**wap – DDB1- and CUL4-associated factor 7, Drosophila melanogaster [Q9VR53]**

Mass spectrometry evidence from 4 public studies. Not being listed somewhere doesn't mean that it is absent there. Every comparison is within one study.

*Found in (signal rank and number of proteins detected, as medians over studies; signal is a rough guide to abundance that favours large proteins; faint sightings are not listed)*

S2R+ cells | no. 2200 of 4200 (1 study)
prepupa | no. 3300 of 6900 (1 study)
head | no. 3800 of 5800 (2 studies, 3600 to 4000)